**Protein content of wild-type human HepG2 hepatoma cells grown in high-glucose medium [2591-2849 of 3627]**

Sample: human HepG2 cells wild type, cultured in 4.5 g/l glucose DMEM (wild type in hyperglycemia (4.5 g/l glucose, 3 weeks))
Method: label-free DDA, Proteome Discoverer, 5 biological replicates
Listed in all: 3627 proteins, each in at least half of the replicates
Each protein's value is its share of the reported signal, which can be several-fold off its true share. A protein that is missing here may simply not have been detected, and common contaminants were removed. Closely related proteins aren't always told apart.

| rank | gene name | protein name | amount (ppm) | found in |
| --- | --- | --- | --- | --- |
| 2591 | SERPINF1 | Pigment epithelium-derived factor | 11 | 5/5 |
| 2592 | ZC3HC1 | Zinc finger C3HC-type protein 1 | 11 | 5/5 |
| 2593 | DERL1 | Derlin-1 | 11 | 5/5 |
| 2594 | PPOX | Protoporphyrinogen oxidase | 11 | 5/5 |
| 2595 | HEBP1 | Heme-binding protein 1 | 11 | 4/5 |
| 2596 | NOMO1 | BOS complex subunit NOMO1 | 11 | 5/5 |
| 2597 | PPM1F | Protein phosphatase 1F | 11 | 5/5 |
| 2598 | NOSIP | Nitric oxide synthase-interacting protein | 11 | 5/5 |
| 2599 | GOLGA3 | Golgin subfamily A member 3 | 11 | 5/5 |
| 2600 | SERPINB9 | Serpin B9 | 11 | 5/5 |
| 2601 | CDKN2AIPNL | CDKN2AIP N-terminal-like protein | 11 | 5/5 |
| 2602 | PPP4R2 | Serine/threonine-protein phosphatase 4 regulatory subunit 2 | 11 | 5/5 |
| 2603 | SPRY4 | Protein sprouty homolog 4 | 11 | 5/5 |
| 2604 | ALDH1A2 | Retinal dehydrogenase 2 | 11 | 3/5 |
| 2605 | POLB | DNA polymerase beta | 11 | 5/5 |
| 2606 | POLR3A | DNA-directed RNA polymerase III subunit RPC1 | 11 | 5/5 |
| 2607 | ATP2B2 | Plasma membrane calcium-transporting ATPase 2 | 11 | 5/5 |
| 2608 | SLC35F6 | Solute carrier family 35 member F6 | 11 | 4/5 |
| 2609 | SLC7A6 | Y+L amino acid transporter 2 | 10 | 5/5 |
| 2610 | TRIR | Telomerase RNA component interacting RNase | 10 | 5/5 |
| 2611 | MCTS1 | Malignant T-cell-amplified sequence 1 | 10 | 4/5 |
| 2612 | UBAP2 | Ubiquitin-associated protein 2 | 10 | 4/5 |
| 2613 | SEC24B | Protein transport protein Sec24B | 10 | 5/5 |
| 2614 | ITGAV | Integrin alpha-V | 10 | 5/5 |
| 2615 | TRABD | TraB domain-containing protein | 10 | 5/5 |
| 2616 | RTRAF | RNA transcription, translation and transport factor protein | 10 | 5/5 |
| 2617 | GAPVD1 | GTPase-activating protein and VPS9 domain-containing protein 1 | 10 | 5/5 |
| 2618 | TTC1 | Tetratricopeptide repeat protein 1 | 10 | 5/5 |
| 2619 | ETFDH | Electron transfer flavoprotein-ubiquinone oxidoreductase, mitochondrial | 10 | 5/5 |
| 2620 | DDX28 | Probable ATP-dependent RNA helicase DDX28 | 10 | 5/5 |
| 2621 | ZGPAT | Zinc finger CCCH-type with G patch domain-containing protein | 10 | 5/5 |
| 2622 | NAGA | Alpha-N-acetylgalactosaminidase | 10 | 4/5 |
| 2623 | TOP2B | DNA topoisomerase 2-beta | 10 | 5/5 |
| 2624 | LARP4 | La-related protein 4 | 10 | 5/5 |
| 2625 | CTSL | Procathepsin L | 10 | 5/5 |
| 2626 | SCAF8 | SR-related and CTD-associated factor 8 | 10 | 5/5 |
| 2627 | SNX27 | Sorting nexin-27 | 10 | 5/5 |
| 2628 | RFT1 | Man(5)GlcNAc(2)-PP-dolichol translocation protein RFT1 | 10 | 5/5 |
| 2629 | YIPF6 | Protein YIPF6 | 10 | 5/5 |
| 2630 | AGFG2 | Arf-GAP domain and FG repeat-containing protein 2 | 10 | 5/5 |
| 2631 | TOLLIP | Toll-interacting protein | 10 | 5/5 |
| 2632 | NACA4P | Putative nascent polypeptide-associated complex subunit alpha-like protein | 10 | 3/5 |
| 2633 | CCS | Copper chaperone for superoxide dismutase | 10 | 5/5 |
| 2634 | TNS3 | Tensin-3 | 10 | 5/5 |
| 2635 | CYP20A1 | Cytochrome P450 20A1 | 10 | 4/5 |
| 2636 | RBM33 | RNA-binding protein 33 | 9.9 | 5/5 |
| 2637 | DDC | Aromatic-L-amino-acid decarboxylase | 9.9 | 5/5 |
| 2638 | FARS2 | Phenylalanine--tRNA ligase, mitochondrial | 9.9 | 5/5 |
| 2639 | SAP30BP | SAP30-binding protein | 9.9 | 5/5 |
| 2640 | PRORP | Mitochondrial ribonuclease P catalytic subunit | 9.9 | 5/5 |
| 2641 | COPS6 | COP9 signalosome complex subunit 6 | 9.9 | 3/5 |
| 2642 | GON7 | EKC/KEOPS complex subunit GON7 | 9.8 | 5/5 |
| 2643 | ASAP3 | Arf-GAP with SH3 domain, ANK repeat and PH domain-containing protein 3 | 9.8 | 4/5 |
| 2644 | CUL4A | Cullin-4A | 9.8 | 3/5 |
| 2645 | MRPL51 | Large ribosomal subunit protein mL51 | 9.8 | 5/5 |
| 2646 | FMNL2 | Formin-like protein 2 | 9.8 | 5/5 |
| 2647 | MRPS11 | Small ribosomal subunit protein uS11m | 9.8 | 5/5 |
| 2648 | ARMC1 | Armadillo repeat-containing protein 1 | 9.8 | 5/5 |
| 2649 | AIP | AH receptor-interacting protein | 9.8 | 5/5 |
| 2650 | DHX33 | ATP-dependent RNA helicase DHX33 | 9.8 | 5/5 |
| 2651 | RAB9A | Ras-related protein Rab-9A | 9.7 | 5/5 |
| 2652 | DMAC2L | ATP synthase subunit s, mitochondrial | 9.7 | 5/5 |
| 2653 | NKRF | NF-kappa-B-repressing factor | 9.7 | 5/5 |
| 2654 | TSNAX | Translin-associated protein X | 9.7 | 5/5 |
| 2655 | DENR | Density-regulated protein | 9.6 | 4/5 |
| 2656 | WASHC2A | WASH complex subunit 2A | 9.6 | 5/5 |
| 2657 | RPL7L1 | Ribosomal protein uL30-like | 9.5 | 5/5 |
| 2658 | GUF1 | Translation factor GUF1, mitochondrial | 9.5 | 5/5 |
| 2659 | PREP | Prolyl endopeptidase | 9.5 | 5/5 |
| 2660 | MAP2K4 | Dual specificity mitogen-activated protein kinase kinase 4 | 9.5 | 5/5 |
| 2661 | RAB4A | Ras-related protein Rab-4A | 9.5 | 4/5 |
| 2662 | PIP4K2C | Phosphatidylinositol 5-phosphate 4-kinase type-2 gamma | 9.5 | 5/5 |
| 2663 | SIRT3 | NAD-dependent protein deacetylase sirtuin-3, mitochondrial | 9.4 | 5/5 |
| 2664 | COG7 | Conserved oligomeric Golgi complex subunit 7 | 9.4 | 5/5 |
| 2665 | AGA | N(4)-(beta-N-acetylglucosaminyl)-L-asparaginase | 9.4 | 5/5 |
| 2666 | STEAP3 | Metalloreductase STEAP3 | 9.4 | 5/5 |
| 2667 | BPNT2 | Golgi-resident adenosine 3',5'-bisphosphate 3'-phosphatase | 9.4 | 5/5 |
| 2668 | LDLR | Low-density lipoprotein receptor | 9.4 | 5/5 |
| 2669 | SLC7A2 | Cationic amino acid transporter 2 | 9.4 | 5/5 |
| 2670 | FRG1 | Protein FRG1 | 9.3 | 5/5 |
| 2671 | STK4 | Serine/threonine-protein kinase 4 | 9.3 | 5/5 |
| 2672 | EIF2B5 | Translation initiation factor eIF2B subunit epsilon | 9.3 | 5/5 |
| 2673 | WARS2 | Tryptophan--tRNA ligase, mitochondrial | 9.3 | 5/5 |
| 2674 | PKP4 | Plakophilin-4 | 9.3 | 5/5 |
| 2675 | POGLUT1 | Protein O-glucosyltransferase 1 | 9.3 | 5/5 |
| 2676 | CREB1 | Cyclic AMP-responsive element-binding protein 1 | 9.2 | 5/5 |
| 2677 | PCM1 | Pericentriolar material 1 protein | 9.2 | 5/5 |
| 2678 | AAK1 | AP2-associated protein kinase 1 | 9.2 | 5/5 |
| 2679 | TRMU | Mitochondrial tRNA-specific 2-thiouridylase 1 | 9.2 | 5/5 |
| 2680 | ARG1 | Arginase-1 | 9.1 | 5/5 |
| 2681 | HELZ2 | 3'-5' exoribonuclease HELZ2 | 9.1 | 5/5 |
| 2682 | PRPH | Peripherin | 9.1 | 4/5 |
| 2683 | STX4 | Syntaxin-4 | 9.1 | 5/5 |
| 2684 | SYNJ2BP | Synaptojanin-2-binding protein | 9.1 | 5/5 |
| 2685 | EDC3 | Enhancer of mRNA-decapping protein 3 | 9 | 4/5 |
| 2686 | ZC3H15 | Zinc finger CCCH domain-containing protein 15 | 9 | 3/5 |
| 2687 | GGCT | Gamma-glutamylcyclotransferase | 9 | 5/5 |
| 2688 | NOL11 | Nucleolar protein 11 | 9 | 5/5 |
| 2689 | EIF2AK2 | Interferon-induced, double-stranded RNA-activated protein kinase | 9 | 5/5 |
| 2690 | SLC20A2 | Sodium-dependent phosphate transporter 2 | 9 | 5/5 |
| 2691 | ARFIP1 | Arfaptin-1 | 9 | 5/5 |
| 2692 | LUC7L3 | Luc7-like protein 3 | 9 | 3/5 |
| 2693 | AKAP8L | A-kinase anchor protein 8-like | 9 | 5/5 |
| 2694 | H2BC13 | Histone H2B type 1-L | 9 | 3/5 |
| 2695 | MAP1S | Microtubule-associated protein 1S | 9 | 5/5 |
| 2696 | ENDOG | Endonuclease G, mitochondrial | 9 | 5/5 |
| 2697 | PPP5C | Serine/threonine-protein phosphatase 5 | 8.9 | 5/5 |
| 2698 | EHD4 | EH domain-containing protein 4 | 8.9 | 5/5 |
| 2699 | MBD3 | Methyl-CpG-binding domain protein 3 | 8.9 | 5/5 |
| 2700 | TIMM22 | Mitochondrial import inner membrane translocase subunit Tim22 | 8.9 | 5/5 |
| 2701 | UTP25 | U3 small nucleolar RNA-associated protein 25 homolog | 8.9 | 4/5 |
| 2702 | GFER | FAD-linked sulfhydryl oxidase ALR | 8.9 | 5/5 |
| 2703 | EMC4 | ER membrane protein complex subunit 4 | 8.9 | 4/5 |
| 2704 | SBDS | Ribosome maturation protein SBDS | 8.8 | 5/5 |
| 2705 | GNL1 | Guanine nucleotide-binding protein-like 1 | 8.8 | 5/5 |
| 2706 | Q6ZSR9 | Uncharacterized protein FLJ45252 | 8.8 | 5/5 |
| 2707 | CCNK | Cyclin-K | 8.8 | 5/5 |
| 2708 | WDR11 | WD repeat-containing protein 11 | 8.8 | 5/5 |
| 2709 | HPRT1 | Hypoxanthine-guanine phosphoribosyltransferase | 8.8 | 4/5 |
| 2710 | ALKBH5 | RNA demethylase ALKBH5 | 8.8 | 5/5 |
| 2711 | GOLPH3 | Golgi phosphoprotein 3 | 8.7 | 4/5 |
| 2712 | KHDRBS3 | KH domain-containing, RNA-binding, signal transduction-associated protein 3 | 8.7 | 5/5 |
| 2713 | GGA1 | ADP-ribosylation factor-binding protein GGA1 | 8.7 | 4/5 |
| 2714 | SHFL | Shiftless antiviral inhibitor of ribosomal frameshifting protein | 8.7 | 4/5 |
| 2715 | RTCA | RNA 3'-terminal phosphate cyclase | 8.7 | 5/5 |
| 2716 | SMIM20 | Small integral membrane protein 20 | 8.7 | 5/5 |
| 2717 | FAT1 | Protocadherin Fat 1 | 8.7 | 5/5 |
| 2718 | MLYCD | Malonyl-CoA decarboxylase, mitochondrial | 8.7 | 4/5 |
| 2719 | LARP4B | La-related protein 4B | 8.6 | 5/5 |
| 2720 | PAXBP1 | PAX3- and PAX7-binding protein 1 | 8.6 | 5/5 |
| 2721 | ATP6V0C | V-type proton ATPase 16 kDa proteolipid subunit c | 8.6 | 5/5 |
| 2722 | GPS1 | COP9 signalosome complex subunit 1 | 8.6 | 5/5 |
| 2723 | ZNF830 | Zinc finger protein 830 | 8.6 | 4/5 |
| 2724 | UBA5 | Ubiquitin-like modifier-activating enzyme 5 | 8.6 | 5/5 |
| 2725 | RCVRN | Recoverin | 8.6 | 5/5 |
| 2726 | CCN2 | CCN family member 2 | 8.6 | 5/5 |
| 2727 | STX6 | Syntaxin-6 | 8.6 | 5/5 |
| 2728 | DNMT3A | DNA (cytosine-5)-methyltransferase 3A | 8.6 | 5/5 |
| 2729 | VTI1A | Vesicle transport through interaction with t-SNAREs homolog 1A | 8.5 | 5/5 |
| 2730 | AOX1 | Aldehyde oxidase | 8.5 | 5/5 |
| 2731 | NCR3LG1 | Natural cytotoxicity triggering receptor 3 ligand 1 | 8.5 | 5/5 |
| 2732 | PNPLA6 | Patatin-like phospholipase domain-containing protein 6 | 8.5 | 5/5 |
| 2733 | DERA | Deoxyribose-phosphate aldolase | 8.5 | 5/5 |
| 2734 | TFB2M | Dimethyladenosine transferase 2, mitochondrial | 8.5 | 5/5 |
| 2735 | ORC2 | Origin recognition complex subunit 2 | 8.4 | 5/5 |
| 2736 | SUGP1 | SURP and G-patch domain-containing protein 1 | 8.4 | 5/5 |
| 2737 | RABEPK | Rab9 effector protein with kelch motifs | 8.4 | 5/5 |
| 2738 | DYNLT1 | Dynein light chain Tctex-type 1 | 8.3 | 5/5 |
| 2739 | M6PR | Cation-dependent mannose-6-phosphate receptor | 8.3 | 4/5 |
| 2740 | INSR | Insulin receptor | 8.3 | 5/5 |
| 2741 | NMNAT1 | Nicotinamide/nicotinic acid mononucleotide adenylyltransferase 1 | 8.3 | 4/5 |
| 2742 | NEK9 | Serine/threonine-protein kinase Nek9 | 8.3 | 5/5 |
| 2743 | CSNK1A1 | Casein kinase I isoform alpha | 8.3 | 5/5 |
| 2744 | ITSN2 | Intersectin-2 | 8.3 | 5/5 |
| 2745 | PDPK1 | 3-phosphoinositide-dependent protein kinase 1 | 8.3 | 5/5 |
| 2746 | UNC45A | Protein unc-45 homolog A | 8.3 | 5/5 |
| 2747 | PTGES3 | Prostaglandin E synthase 3 | 8.3 | 4/5 |
| 2748 | DHX37 | Probable ATP-dependent RNA helicase DHX37 | 8.3 | 5/5 |
| 2749 | WDR48 | WD repeat-containing protein 48 | 8.2 | 5/5 |
| 2750 | RAP2B | Ras-related protein Rap-2b | 8.2 | 4/5 |
| 2751 | GNA11 | Guanine nucleotide-binding protein subunit alpha-11 | 8.1 | 5/5 |
| 2752 | GCAT | 2-amino-3-ketobutyrate coenzyme A ligase, mitochondrial | 8.1 | 5/5 |
| 2753 | TAMM41 | Phosphatidate cytidylyltransferase, mitochondrial | 8.1 | 3/5 |
| 2754 | NELFB | Negative elongation factor B | 8.1 | 3/5 |
| 2755 | NIFK | MKI67 FHA domain-interacting nucleolar phosphoprotein | 8.1 | 5/5 |
| 2756 | RCOR1 | REST corepressor 1 | 8 | 5/5 |
| 2757 | MINPP1 | Multiple inositol polyphosphate phosphatase 1 | 8 | 5/5 |
| 2758 | RABL3 | Rab-like protein 3 | 8 | 5/5 |
| 2759 | RAB3GAP1 | Rab3 GTPase-activating protein catalytic subunit | 8 | 4/5 |
| 2760 | ACOX3 | Peroxisomal acyl-coenzyme A oxidase 3 | 8 | 5/5 |
| 2761 | PITHD1 | PITH domain-containing protein 1 | 7.9 | 5/5 |
| 2762 | ARGLU1 | Arginine and glutamate-rich protein 1 | 7.9 | 4/5 |
| 2763 | TCF20 | Transcription factor 20 | 7.9 | 5/5 |
| 2764 | EBAG9 | Receptor-binding cancer antigen expressed on SiSo cells | 7.9 | 5/5 |
| 2765 | ATRX | Transcriptional regulator ATRX | 7.9 | 5/5 |
| 2766 | TRMT11 | tRNA (guanine(10)-N(2))-methyltransferase TRMT11 | 7.9 | 5/5 |
| 2767 | MRPS21 | Small ribosomal subunit protein bS21m | 7.9 | 5/5 |
| 2768 | PI4K2A | Phosphatidylinositol 4-kinase type 2-alpha | 7.9 | 4/5 |
| 2769 | TBL1XR1 | F-box-like/WD repeat-containing protein TBL1XR1 | 7.9 | 5/5 |
| 2770 | DHX16 | Pre-mRNA-splicing factor ATP-dependent RNA helicase DHX16 | 7.8 | 5/5 |
| 2771 | CCDC6 | Coiled-coil domain-containing protein 6 | 7.8 | 5/5 |
| 2772 | TOP2A | DNA topoisomerase 2-alpha | 7.8 | 5/5 |
| 2773 | CALCOCO2 | Calcium-binding and coiled-coil domain-containing protein 2 | 7.8 | 5/5 |
| 2774 | NSA2 | Ribosome biogenesis protein NSA2 homolog | 7.8 | 5/5 |
| 2775 | TRNT1 | CCA tRNA nucleotidyltransferase 1, mitochondrial | 7.8 | 4/5 |
| 2776 | URB1 | Nucleolar pre-ribosomal-associated protein 1 | 7.7 | 5/5 |
| 2777 | ALDH1L1 | Cytosolic 10-formyltetrahydrofolate dehydrogenase | 7.7 | 5/5 |
| 2778 | STRIP1 | Striatin-interacting protein 1 | 7.7 | 5/5 |
| 2779 | WDR70 | WD repeat-containing protein 70 | 7.7 | 5/5 |
| 2780 | TPM1 | Tropomyosin alpha-1 chain | 7.7 | 3/5 |
| 2781 | MDC1 | Mediator of DNA damage checkpoint protein 1 | 7.7 | 5/5 |
| 2782 | MSI2 | RNA-binding protein Musashi homolog 2 | 7.7 | 5/5 |
| 2783 | ZCCHC17 | Zinc finger CCHC domain-containing protein 17 | 7.7 | 5/5 |
| 2784 | SEC61A1 | Protein transport protein Sec61 subunit alpha isoform 1 | 7.7 | 5/5 |
| 2785 | OXSM | 3-oxoacyl-[acyl-carrier-protein] synthase, mitochondrial | 7.7 | 5/5 |
| 2786 | Q1RMK2 | (Bos taurus) IGHM protein | 7.6 | 5/5 |
| 2787 | MRPL30 | Large ribosomal subunit protein uL30m | 7.6 | 5/5 |
| 2788 | NELFCD | Negative elongation factor C/D | 7.6 | 5/5 |
| 2789 | UGT2B4 | UDP-glucuronosyltransferase 2B4 | 7.6 | 5/5 |
| 2790 | UHRF1 | E3 ubiquitin-protein ligase UHRF1 | 7.6 | 5/5 |
| 2791 | UBE4A | Ubiquitin conjugation factor E4 A | 7.6 | 5/5 |
| 2792 | CYP3A4 | Cytochrome P450 3A4 | 7.6 | 5/5 |
| 2793 | ZC3H7A | Zinc finger CCCH domain-containing protein 7A | 7.5 | 5/5 |
| 2794 | PPME1 | Protein phosphatase methylesterase 1 | 7.5 | 5/5 |
| 2795 | JMJD6 | Bifunctional arginine demethylase and lysyl-hydroxylase JMJD6 | 7.5 | 5/5 |
| 2796 | PDLIM3 | PDZ and LIM domain protein 3 | 7.5 | 5/5 |
| 2797 | GPALPP1 | GPALPP motifs-containing protein 1 | 7.5 | 5/5 |
| 2798 | PSME4 | Proteasome activator complex subunit 4 | 7.5 | 4/5 |
| 2799 | PEX13 | Peroxisomal membrane protein PEX13 | 7.5 | 5/5 |
| 2800 | CRYL1 | Lambda-crystallin homolog | 7.5 | 4/5 |
| 2801 | MAP7D2 | MAP7 domain-containing protein 2 | 7.5 | 5/5 |
| 2802 | MFN2 | Mitofusin-2 | 7.5 | 5/5 |
| 2803 | NT5DC3 | 5'-nucleotidase domain-containing protein 3 | 7.5 | 5/5 |
| 2804 | NAXE | NAD(P)H-hydrate epimerase | 7.4 | 4/5 |
| 2805 | MVP | Major vault protein | 7.4 | 4/5 |
| 2806 | TBC1D4 | TBC1 domain family member 4 | 7.4 | 5/5 |
| 2807 | FKBP14 | Peptidyl-prolyl cis-trans isomerase FKBP14 | 7.4 | 5/5 |
| 2808 | TRRAP | Transformation/transcription domain-associated protein | 7.4 | 5/5 |
| 2809 | RPUSD3 | Mitochondrial mRNA pseudouridine synthase RPUSD3 | 7.4 | 5/5 |
| 2810 | EPS8 | Epidermal growth factor receptor kinase substrate 8 | 7.4 | 5/5 |
| 2811 | SMAD3 | Mothers against decapentaplegic homolog 3 | 7.4 | 5/5 |
| 2812 | ITGB5 | Integrin beta-5 | 7.4 | 5/5 |
| 2813 | EIF2B2 | Translation initiation factor eIF2B subunit beta | 7.4 | 5/5 |
| 2814 | NAA30 | N-alpha-acetyltransferase 30 | 7.3 | 5/5 |
| 2815 | CDK2 | Cyclin-dependent kinase 2 | 7.3 | 5/5 |
| 2816 | ABCB8 | Mitochondrial potassium channel ATP-binding subunit | 7.3 | 5/5 |
| 2817 | GINS3 | DNA replication complex GINS protein PSF3 | 7.3 | 5/5 |
| 2818 | USP15 | Ubiquitin carboxyl-terminal hydrolase 15 | 7.3 | 5/5 |
| 2819 | ABT1 | Activator of basal transcription 1 | 7.3 | 5/5 |
| 2820 | SLC7A1 | High affinity cationic amino acid transporter 1 | 7.3 | 5/5 |
| 2821 | COMMD2 | COMM domain-containing protein 2 | 7.3 | 4/5 |
| 2822 | PTPRA | Receptor-type tyrosine-protein phosphatase alpha | 7.3 | 4/5 |
| 2823 | HOOK3 | Protein Hook homolog 3 | 7.3 | 5/5 |
| 2824 | CUSTOS | Protein CUSTOS | 7.3 | 5/5 |
| 2825 | CLMN | Calmin | 7.2 | 5/5 |
| 2826 | USP9X | Ubiquitin carboxyl-terminal hydrolase 9X | 7.2 | 3/5 |
| 2827 | GFM2 | Ribosome-releasing factor 2, mitochondrial | 7.2 | 5/5 |
| 2828 | YTHDF3 | YTH domain-containing family protein 3 | 7.2 | 3/5 |
| 2829 | TCEA3 | Transcription elongation factor A protein 3 | 7.2 | 5/5 |
| 2830 | MIEN1 | Migration and invasion enhancer 1 | 7.2 | 5/5 |
| 2831 | EXOC2 | Exocyst complex component 2 | 7.2 | 5/5 |
| 2832 | RSF1 | Remodeling and spacing factor 1 | 7.1 | 4/5 |
| 2833 | STRN | Striatin | 7.1 | 5/5 |
| 2834 | CWC27 | Spliceosome-associated protein CWC27 homolog | 7.1 | 5/5 |
| 2835 | LUC7L | Putative RNA-binding protein Luc7-like 1 | 7.1 | 4/5 |
| 2836 | RPS4Y1 | Small ribosomal subunit protein eS4, Y isoform 1 | 7.1 | 5/5 |
| 2837 | MTCH1 | Mitochondrial carrier homolog 1 | 7.1 | 3/5 |
| 2838 | DDX52 | Probable ATP-dependent RNA helicase DDX52 | 7.1 | 5/5 |
| 2839 | PRPF38B | Pre-mRNA-splicing factor 38B | 7.1 | 5/5 |
| 2840 | ADISSP | Adipose-secreted signaling protein | 7.1 | 4/5 |
| 2841 | RIMOC1 | RAB7A-interacting MON1-CCZ1 complex subunit 1 | 7 | 5/5 |
| 2842 | ROCK1 | Rho-associated protein kinase 1 | 7 | 5/5 |
| 2843 | MMS19 | MMS19 nucleotide excision repair protein homolog | 7 | 5/5 |
| 2844 | ABI2 | Abl interactor 2 | 7 | 5/5 |
| 2845 | POU2F1 | POU domain, class 2, transcription factor 1 | 7 | 5/5 |
| 2846 | GSTZ1 | Maleylacetoacetate isomerase | 7 | 5/5 |
| 2847 | BCS1L | Mitochondrial chaperone BCS1 | 7 | 5/5 |
| 2848 | TMT1B | Thiol S-methyltransferase TMT1B | 7 | 4/5 |
| 2849 | NINJ1 | Ninjurin-1 | 7 | 5/5 |